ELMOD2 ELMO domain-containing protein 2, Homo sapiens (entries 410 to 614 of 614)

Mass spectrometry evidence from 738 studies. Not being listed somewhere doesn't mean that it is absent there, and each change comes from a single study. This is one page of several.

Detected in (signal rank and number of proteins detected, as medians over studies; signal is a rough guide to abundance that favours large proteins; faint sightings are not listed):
- lung tumor; no. 4000 of 6800 (2 studies, 3700 to 4300)
- RKO cells; no. 4100 of 7100 (4 studies, 4000 to 4300)
- SW620 cells; no. 4200 of 7300 (2 studies, 4100 to 4200)
- HaCaT cells; no. 4200 of 7500 (4 studies, 1100 to 4600)
- HCCLM3 cells; no. 3700 of 5800 (1 study)
- trophectoderm-like cells; no. 4500 of 8600 (1 study)
- naive T cells; no. 3600 of 5400 (1 study)
- kidney cortex; no. 3900 of 6200 (1 study)
- U2OS cells; no. 4300 of 7400 (9 studies, middle half 4200 to 4700)
- OCI-AML2 cells; no. 3900 of 6100 (1 study)
- lung endothelial cells; no. 4600 of 8500 (1 study)
- A549 cells (Homo sapiens with Influenza B virus); no. 3600 of 5300 (1 study)
- KG-1a cells; no. 3900 of 6000 (1 study)
- left atrium; no. 3600 of 5300 (1 study)
- cultured breast cell line; no. 4200 of 6900 (1 study)
- breast; no. 4300 of 7300 (1 study)
- A431 cells; no. 3900 of 6200 (2 studies, 2600 to 5200)
- pericytes (Homo sapiens with Human immunodeficiency virus 1 with Severe acute respiratory syndrome coronavirus 2); no. 4000 of 6500 (1 study)
- aortic endothelial cells; no. 4700 of 8600 (1 study)
- Ewing sarcoma xenograft tumors (Homo sapiens with Mus musculus); no. 3800 of 5600 (1 study)
- RS4;11 cells; no. 3900 of 5800 (1 study)
- BJ-5ta cells; no. 4100 of 6400 (1 study)
- MIA PaCa-2 cells; no. 4100 of 6500 (4 studies, 2600 to 4800)
- prefrontal cortex; no. 4700 of 8500 (1 study)
- PL-21 cells; no. 3900 of 5700 (1 study)
- urothelial cells (Homo sapiens with BK polyomavirus); no. 4500 of 7500 (1 study)
- urothelial cells; no. 4500 of 7500 (1 study)
- PLB-985 cells; no. 4000 of 5900 (1 study)
- OECM-1 cells; no. 4200 of 6700 (1 study)
- pericytes (Homo sapiens with Severe acute respiratory syndrome coronavirus 2); no. 4200 of 6500 (1 study)
- endothelial colony forming cells; no. 4800 of 8300 (1 study)
- KBM-7 cells; no. 4500 of 7500 (1 study)
- A549-ACE2 cells (Homo sapiens with Severe acute respiratory syndrome-related coronavirus); no. 3900 of 5700 (1 study)
- midbrain organoids; no. 4100 of 6300 (1 study)
- A375 cells; no. 4400 of 6900 (6 studies, 1500 to 5400)
- lymphoma cell lines; no. 5000 of 9100 (1 study)
- HaCaT cells (Homo sapiens with Human alphaherpesvirus 1); no. 4300 of 6600 (1 study)
- MelJuSo cells; no. 4300 of 6700 (1 study)
- CD34+ hematopoietic stem/progenitor cells; no. 4400 of 7000 (1 study)
- U1 cells (Homo sapiens with Human immunodeficiency virus 1); no. 4300 of 6400 (1 study)
- SIG-M5 cells; no. 4100 of 5800 (1 study)
- embryoid bodies; no. 4600 of 7200 (1 study)
- choroid plexus organoids; no. 4300 of 6300 (1 study)
- brain endothelial cells; no. 5000 of 8500 (1 study)
- kidney endothelial cells; no. 5000 of 8500 (1 study)
- BT-549 cells; no. 4500 of 7000 (1 study)
- liver sinusoidal endothelial cells; no. 4500 of 6800 (1 study)
- HFFF-TERT fibroblasts (Homo sapiens with human cytomegalovirus); no. 4600 of 7300 (1 study)
- U937 cells; no. 4500 of 6800 (2 studies, 4300 to 4800)
- DAOY cells; no. 4600 of 7000 (1 study)
- LP-1 cells; no. 5000 of 8100 (1 study)
- metastatic pancreatic ductal adenocarcinoma tumor; no. 4800 of 7000 (1 study)
- Flp-In 293 cells; no. 5000 of 7700 (1 study)
- pancreatic neuroendocrine neoplasm; no. 4800 of 7000 (1 study)
- fibroblasts (Homo sapiens with Murine respirovirus); no. 5000 of 7300 (1 study)
- JJN-3 cells; no. 5600 of 8400 (1 study)
- HMC3 cells; no. 5500 of 8100 (2 studies)
- SK-MEL-147 cells; no. 5600 of 8000 (1 study)

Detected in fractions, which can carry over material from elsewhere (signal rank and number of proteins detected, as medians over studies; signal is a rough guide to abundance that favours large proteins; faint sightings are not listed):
- HEK293T cells, REEP5-positive ER membrane vesicles; no. 120 of 3700 (1 study)
- THP-1 macrophages, lipid droplets; no. 97 of 1600 (1 study)
- SUM159PT cells, lipid droplets; no. 88 of 620 (1 study)
- glioblastoma cells, mitochondria-associated membranes; no. 460 of 7500 (1 study)
- A549 cells, early endosomes (Homo sapiens with Influenza A virus); no. 600 of 7400 (1 study)
- HEK293T cells, SEC61b-positive ER membrane vesicles; no. 320 of 1700 (1 study)
- A549 cells, late endosomes (Homo sapiens with Influenza A virus); no. 690 of 7200 (1 study)
- N/TERT keratinocytes, cell surface; no. 490 of 2800 (1 study)
- neuroblastoma xenograft, plasma membrane; no. 630 of 4300 (1 study)
- IMR-5 cells, plasma membrane; no. 660 of 4500 (1 study)
- HEK293T cells, microsomes; no. 830 of 6400 (1 study)
- retinal pigment epithelium, mitochondria-enriched fraction; no. 670 of 4100 (1 study)
- SHEP21N cells, membranes; no. 620 of 3200 (1 study)
- SH-SY5Y cells, plasma membrane; no. 790 of 4600 (1 study)
- induced pluripotent stem cells, mitochondria-enriched membranes; no. 670 of 3300 (1 study)
- NGP cells, plasma membrane; no. 920 of 5500 (1 study)
- lung, extracellular vesicles; no. 540 of 1800 (1 study)
- lung adenocarcinoma cell lines, membranes; no. 610 of 2200 (1 study)
- NLF cells, plasma membrane; no. 870 of 4300 (1 study)
- iPSC-derived cortical neurons, insoluble fraction; no. 760 of 3200 (1 study)
- T128 cells, cell surface; no. 730 of 2800 (1 study)
- HEK293 cells, mitochondria; no. 1200 of 6900 (3 studies, 510 to 1300)
- Caco-2 cells, membranes; no. 770 of 2600 (1 study)
- Kelly cells, plasma membrane; no. 900 of 3400 (1 study)
- kidney organoids, cellular fraction; no. 1100 of 4100 (1 study)
- metastatic melanoma tissue, extracellular vesicles; no. 1800 of 6000 (1 study)

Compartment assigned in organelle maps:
- endoplasmic reticulum; MRC-5 cells, fibroblasts, liver, HEK293 cells, iNeurons, CFBE41o- cells, A549 cells

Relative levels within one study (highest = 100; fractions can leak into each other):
- thyroid cancer cells 100, prostate cancer cell lines 78, biliary tract cancer cell lines 77, soft tissue cancer cell lines 72, down to pleura cancer cell lines 30
- HCC1419 cells 100, CAL-51 cells 70, MDA-MB-157 cells 68, T47D cells 68, down to SUM149PT cells 44
- hepatocytes 100, Kupffer cells 70, hepatic stellate cells 53, liver sinusoidal endothelial cells 7
- HL-60 cells 100, Kasumi-1 cells 46, ML-2 cells 40, EOL-1 cells 38, down to UT-7 cells 9
- SK-MEL-1 cells 100, SH-4 cells 79, RPMI-7951 cells 73, SK-MEL-3 cells 51, down to A375 cells 34
- COG-LL-355h cells 100, PEER cells 96, COG-LL-402h cells 84, BE-13 cells 83, down to COG-LL-356h cells 39
- Caco-2 cells membranes 100, SK-BR-3 cells membranes 25, PNT2 cells membranes 17
- induced pluripotent stem cells 100, iPSC-derived endothelial cells 66, HUVEC 31
- SK-N-AS cells 100, HEK293T cells 69, CAL-33 cells 55, Jurkat cells 49
- HEK293T cells 100, HCT116 cells 84, RPE1 cells 82, U2OS cells 42
- Huh7 cells 100, PLC/PRF/5 cells 79, HepG2 cells 67, Hep3B cells 63, down to SNU-387 cells 26
- AsPC-1 cells 100, HPAC cells 78, MIA PaCa-2 cells 60, Panc 10.05 cells 44, down to SW1990 cells 22
- Huh7 cells 100, PLC/PRF/5 cells 80, HepG2 cells 67, Hep3B cells 64, down to PH5CH-LTm cells 12
- astrocytes 100, GIN28 cells 44, GIN31 cells 36, GIN8 cells 32
- astrocytes membranes 100, GIN31 cells membranes 67, GIN8 cells membranes 48, GIN28 cells membranes 44
- NIH:OVCAR-3 cells 100, OVSAHO cells 60, A2780 cells 55, IGROV1 cells 51, down to JHOC-5 cells 30
- K562 cells 100, NOMO-1 cells 66, MOLM-16 cells 41
- fractions of HEK293T cells: REEP5-positive ER membrane vesicles 100, microsomes 10, whole 4
- fractions of HEK293T cells: SEC61b-positive ER membrane vesicles 100, microsomes 21, whole 9
- fractions of MDA-MB-231 cells: blebbisomes 100, large extracellular vesicles 97, motile vesicles 94, small extracellular vesicles 16

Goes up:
- PeS-9 (4 µM, 48 h) vs DMSO vehicle [human 22Rv1 prostate cancer cells]: quantified only in PeS-9 48 h (n=3)
- 22Rv1 prostate cancer cells vs benign RWPE-1 cells, both in MEM [human 22Rv1 prostate cancer cells vs human RWPE-1 benign prostate epithelial cells]: 1.6× (n=3)
- TGS1 knockdown vs control shRNA [human acute myeloid leukaemia cells]: 2.4× (n=3)
- osteogenic induction for 14 days vs growth medium (day 0), mock control cells [human ASC/TERT1 adipose-derived mesenchymal stem cells carrying an empty vector]: 1.7× (n=3)
- adipogenic differentiation (14 days) vs undifferentiated [human bone marrow-derived mesenchymal stromal cells expanded in culture]: 2.1× (n=5)
- triple-negative breast tumor vs matched adjacent non-tumor tissue [surgically resected breast tissue from patients with triple-negative breast cancer]: 1.7× (n=9)
- cortical organoids (BrainPhys medium) vs undifferentiated iPSCs [10-week cortical organoids differentiated from human induced pluripotent stem cells vs human induced pluripotent stem cells (UCLiOO017-A-1 line)]: 2.2× (n=3)
- 120 days of differentiation vs undifferentiated stem cells [human neocortex-derived neuroepithelial stem cell cultures]: 1.6× (n=2)
- embryoid bodies vs iPSCs [embryoid bodies differentiated from human hi12 iPSCs vs human hi12 induced pluripotent stem cells]: 1.4× (n=3)
- embryoid body differentiation vs undifferentiated stem cells [embryoid bodies differentiated from human H9 embryonic stem cells vs human H9 embryonic stem cells]: 1.4× (n=3)
- TGFB1 (10 ng/mL, 48 h) vs untreated [human HCCLM3 hepatocellular carcinoma cells]: 1.7× (n=3)
- MG132 vs DMSO in cysteine-free medium [human HEK293T cells]: quantified only in MG132 cys-free (n=4)
- Torin2 (24 h) vs DMSO [human HMC3 microglial cells]: 1.6× (n=3)
- miR-940 overexpression vs control pre-miR transfection [human HT-1080 fibrosarcoma cells]: 1.7× (n=4)
- induced hepatocytes vs iPSCs, both control [induced hepatocytes differentiated from human iPSCs in culture vs human induced pluripotent stem cells]: 1.6× (n=5)
- Ngn2-induced neurons (18 days) vs hiPSCs [human hiPSC-derived Ngn2-induced neurons vs human hiPSCs]: 2.4× (n=2)
- day 2 vs day 0 of neuronal differentiation [H9 human embryonic stem cells differentiating into induced neurons by NGN2 induction]: 1.4× (n=2)
- day 4 vs day 0 of neuronal differentiation [H9 human embryonic stem cells differentiating into induced neurons by NGN2 induction]: 1.6× (n=2)
- day 6 vs day 0 of neuronal differentiation [H9 human embryonic stem cells differentiating into induced neurons by NGN2 induction]: 2× (n=2)
- day 8 vs day 0 of neuronal differentiation [H9 human embryonic stem cells differentiating into induced neurons by NGN2 induction]: 2.6× (n=2); this study has 3 more such comparisons
- ATG12 knockout vs wild type [human H9 embryonic stem cell-derived induced neurons at day 20 of differentiation]: 1.4× (n=4)
- day 7 of neuronal induction vs undifferentiated iPSCs [human iPSC-derived cells carrying doxycycline-inducible NGN2, cultured feeder-free]: 2.5× (n=3)
- day 14 of neuronal induction vs undifferentiated iPSCs [human iPSC-derived cells carrying doxycycline-inducible NGN2, cultured feeder-free]: 2.5× (n=3)
- day 17 of differentiation vs day 0 [human induced pluripotent stem cells differentiated into keratinocytes in culture]: 1.5× (n=5)
- day 3 of neuronal differentiation vs undifferentiated iPSCs [human KOLF2.1J iPSCs differentiated into neurons in culture]: 3.3× (n=5)
- day 7 of neuronal differentiation vs undifferentiated iPSCs [human KOLF2.1J iPSCs differentiated into neurons in culture]: 6.7× (n=5)
- day 10 of neuronal differentiation vs undifferentiated iPSCs [human KOLF2.1J iPSCs differentiated into neurons in culture]: 6× (n=5)
- day 14 of neuronal differentiation vs undifferentiated iPSCs [human KOLF2.1J iPSCs differentiated into neurons in culture]: 6.2× (n=5); this study has 2 more such comparisons
- day 4 of differentiation vs day 0 iPSCs [human Ff-I01 iPSCs differentiated into hepatocyte-like cells in 2D culture]: 2.8× (n=2)
- day 7 of differentiation vs day 0 iPSCs [human Ff-I01 iPSCs differentiated into hepatocyte-like cells in 2D culture]: 3.2× (n=3)
- day 9 of differentiation vs day 0 iPSCs [human Ff-I01 iPSCs differentiated into hepatocyte-like cells in 2D culture]: 2.9× (n=3)
- day 11 of differentiation vs day 0 iPSCs [human Ff-I01 iPSCs differentiated into hepatocyte-like cells in 2D culture]: 3.3× (n=3); this study has 3 more such comparisons
- activation for 18 h vs unstimulated [human Jurkat T cells]: 1.5× (n=3)
- ATP6V1E1 knockdown vs non-targeting control [lysosomes isolated by Lyso-IP from human K562 CRISPRi cells (total lysosomal extract)]: 1.4× (n=3)
- imatinib-resistant ImR vs parental K562, both drug-free [human K562 chronic myeloid leukemia cells and their imatinib-resistant derivative ImR]: 1.6× (n=4)
- LNCaP prostate cancer cells vs benign RWPE-1 cells, both in MEM [human LNCaP prostate cancer cells vs human RWPE-1 benign prostate epithelial cells]: 1.6× (n=3)
- compound T (48 h) vs DMSO [human LNCaP cells]: 1.6× (n=3)
- day 15 of differentiation vs day 0, wild type [human LUHMES cells differentiated towards neurons in culture]: 2.5× (n=3)
- TGF-β1 (10 days) vs untreated [human MCF10A cells]: 1.6× (n=2)
- palbociclib (7 days) vs DMSO, in serum-containing medium [human MDA-MB-231 breast cancer cells]: 1.4× (n=2)
- palbociclib (7 days) vs DMSO, serum-free medium for the last 24 h [human MDA-MB-231 breast cancer cells]: 1.3× (n=3)
- doxycycline-induced EWSR1-FLI1 knockdown vs untreated [human MHH-ES-1 Ewing sarcoma cells with doxycycline-inducible EWSR1-FLI1 shRNA]: 1.6× (n=3)
- PS-341 (bortezomib, 24 h) vs untreated [naive T cells from human blood, rested in culture for 24 h]: quantified only in Naive PS-341 (n=3)
- doxycycline-induced CDS2 knockout vs DMSO vehicle [human OMM2.5 uveal melanoma cells expressing Cas9 with a doxycycline-inducible CDS2 sgRNA]: 1.3× (n=3)
- JWJ-01-306 (5 days) vs DMSO [human pancreatic ductal adenocarcinoma cells]: 1.6× (n=3)
- retinoic acid in 10% FBS for 6 days vs undifferentiated [human SH-SY5Y neuroblastoma cells]: 2.4× (n=3)
- retinoic acid then retinoic acid plus TPA in 10% FBS for 6 days vs undifferentiated [human SH-SY5Y neuroblastoma cells]: 2.5× (n=3)
- retinoic acid in 3% FBS for 6 days vs undifferentiated [human SH-SY5Y neuroblastoma cells]: 2.4× (n=3)
- retinoic acid then retinoic acid plus TPA in 3% FBS for 6 days vs undifferentiated [human SH-SY5Y neuroblastoma cells]: 1.7× (n=3)
- differentiation for 10 days vs undifferentiated, wild type [human SH-SY5Y neuroblastoma cells]: 2× (n=3)
- 500 nM decitabine vs untreated [human SKOV3-IP1 ovarian cancer cells]: 2× (n=3)
- 4 days vs 0 min of differentiation [human pluripotent stem cells differentiating into cerebral organoids]: 1.5× (n=4)
- 8 days vs 0 min of differentiation [human pluripotent stem cells differentiating into cerebral organoids]: 1.6× (n=4)
- DOT1L inhibitor plus EZH2 inhibitor vs DMSO [human SU-DHL-6 diffuse large B cell lymphoma cells]: 1.6× (n=4)
- MVA infection (12 h) vs mock-infected (12 h) [PMA-differentiated human THP-1 macrophages]: 1.3× (n=2)
- 2% DMSO vs N2B27 medium without DMSO [human naive pluripotent stem cells differentiated in 2D culture toward trophectoderm]: 1.7×
- DON plus prostratin vs untreated [human U1 promonocytic cells latently infected with HIV-1]: 1.3× (n=3)
- DON vs untreated [human U937 promonocytic cells]: 1.3× (n=3)
- DON plus prostratin vs untreated [human U937 promonocytic cells]: 1.4× (n=3)

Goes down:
- SARS-CoV-2 infection vs mock [primary human brain astrocytes cultured from healthy cortical tissue]: 1.4× (n=3)
- HIV-1 and SARS-CoV-2 co-infection vs mock [primary human brain astrocytes cultured from healthy cortical tissue]: 1.4× (n=3)
- BT-549 triple-negative breast cancer cells vs non-tumorigenic MCF-10A cells [human BT-549 breast cancer cells vs human MCF-10A breast epithelial cells]: 2.7× (n=9)
- hESC-macrophage engraftment vs no macrophages, day 3 [engineered cardiac microtissues from human embryonic stem cell-derived cardiomyocytes and fibroblasts]: 1.8× (n=7)
- Torin vs DMSO [cultured human cells (FamC set)]: 1.4× (n=4)
- doxycycline-induced EWSR1-FLI1 knockdown vs untreated [human EW-22 Ewing sarcoma cells with doxycycline-inducible EWSR1-FLI1 shRNA]: 1.7× (n=3)
- doxycycline-induced EWSR1-FLI1 knockdown vs untreated [human EW-24 Ewing sarcoma cells with doxycycline-inducible EWSR1-FLI1 shRNA]: 1.5× (n=3)
- formalin fixation vs fresh-frozen, 120 min heat incubation [human HEK293 cells]: 8.4× (n=4)
- 25 µM mitragynine (24 h) vs DMSO vehicle [human HT-29 colorectal adenocarcinoma cells]: 1.5× (n=5)
- day 60 vs day 5 of maturation, cTnC D65A mutant [human iPSC-derived cardiomyocytes]: 2.5× (n=3)
- day 34 vs day 22 of differentiation [kidney organoids differentiated from human induced pluripotent stem cells]: 1.6× (n=3)
- MALAT1 knockdown vs negative control [human LM3 hepatocellular carcinoma cells]: quantified only in control (n=3)
- MDA-MB-231 triple-negative breast cancer cells vs non-tumorigenic MCF-10A cells [human MDA-MB-231 breast cancer cells vs human MCF-10A breast epithelial cells]: 3.1× (n=9)
- radioresistant vs parental (radiosensitive) [human MDA-MB-231 triple-negative breast cancer cells]: 3.3× (n=3)
- acinar cell carcinoma vs normal [formalin-fixed paraffin-embedded pancreas tissue from people]: 1.8× (n=9)
- pancreatoblastoma vs normal [formalin-fixed paraffin-embedded pancreas tissue from people]: 1.6× (n=9)
- pancreatic ductal adenocarcinoma vs normal [formalin-fixed paraffin-embedded pancreas tissue from people]: 1.8× (n=9)
- doxycycline-induced EWSR1-FLI1 knockdown vs untreated [human POE Ewing sarcoma cells with doxycycline-inducible EWSR1-FLI1 shRNA]: 1.9× (n=3)
- 48 h after enzymatic dissociation vs undissociated monolayer [human induced pluripotent stem cell-derived retinal pigment epithelium monolayers]: 1.4× (n=3)
- doxycycline-induced EWSR1-FLI1 knockdown vs untreated [human RH-1 Ewing sarcoma cells with doxycycline-inducible EWSR1-FLI1 shRNA]: 1.5× (n=3)
- CPSF6 knockdown vs non-silencing control, both at 39 °C [human U-2 OS osteosarcoma cells]: 1.9× (n=4)

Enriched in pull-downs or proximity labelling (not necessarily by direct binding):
- calnexin-HA pull-down vs untagged-cell pull-down, mock-infected [anti-HA pull-downs of ER-enriched post-mitochondrial fractions from human A549 cells]: 6.3× (n=6)
- FICD-FLAG pull-down vs untagged FICD control [anti-FLAG pull-downs from human HEK293T cells co-expressing FICD and PLD3]: 5.2× (n=3)
- TOMM22-FLAG pull-down vs empty vector pull-down, both after tBu-PhoX crosslinking [anti-FLAG pull-downs from mitochondria of human HEK293T cells]: 11× (n=5)
- ER-tag anti-HA IP vs control-tag IP [human HEK293T cells expressing EMC3-mScarlet epitope-tag constructs]: 240× (n=3)
- 673A-Ald probe pull-down vs DMSO no-probe control [streptavidin pull-downs from human cells with doxycycline-induced NRAS Q61R expression after 14 days of senescence induction]: quantified only in 673A-Ald probe (n=4)
- PP-2 probe (5 µM) vs null probe (20 µM) [biotin-azide Neutravidin pull-downs of photo-crosslinked probe-labelled proteins from human SJSA-1 cells]: quantified only in PP-2 probe (n=4)
- OB-b3 probe vs parent compound OB-b alone [streptavidin-type (NeutrAvidin) enrichment of probe-labelled proteins from human SJSA-1 cells]: quantified only in probe (n=4)
- probe PP-2 vs parent compound without probe [biotin-neutravidin enrichments of photo-crosslinked, clicked proteins from human SJSA-1 osteosarcoma cells]: quantified only in probe (n=4)

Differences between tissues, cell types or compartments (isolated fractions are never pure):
- membrane/organelle fraction vs cytosol, resting cells [Homo sapiens CD4+ T cells]: 4.6× higher (n=3)
- nuclear fraction vs cytoplasmic fraction [Homo sapiens HEK293F cells]: quantified only in cytoplasm input (n=4)
- microsomes vs cell lysate [human HEK293T cells expressing cleavable epitope-tagged REEP5]: 2.2× higher (n=3)
- microsomes vs cell lysate [human HEK293T cells expressing cleavable epitope-tagged SEC61b]: 1.9× higher (n=3)
- HepG2 cells vs PH5CH hepatocytes [Homo sapiens]: 2.3× higher (n=3)
- HLE cells vs PH5CH hepatocytes [Homo sapiens]: 1.6× higher (n=3)
- Huh-7 Lunet hepatoma cells vs HEK293 cells [Homo sapiens]: quantified only in Huh-7 Lunet (n=4)
- HUVECs vs iPSCs [Homo sapiens]: 3.2× lower (n=3)
- KURAMOCHI vs NIHOVCAR3 cells [Homo sapiens]: 2.2× lower (n=6)
- liver sinusoidal endothelial cells vs hepatocytes [Homo sapiens]: 11× lower (n=3)
- MoVes vs small EVs [extracellular vesicles from human MDA-MB-231 breast cancer cells]: 5.8× higher (n=3)

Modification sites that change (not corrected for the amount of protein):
- K81 acetylation (Q8IZ81): MS-275 (3 µM, 24 h) vs untreated [human HAP1 cells]: 1.4× higher (n=3)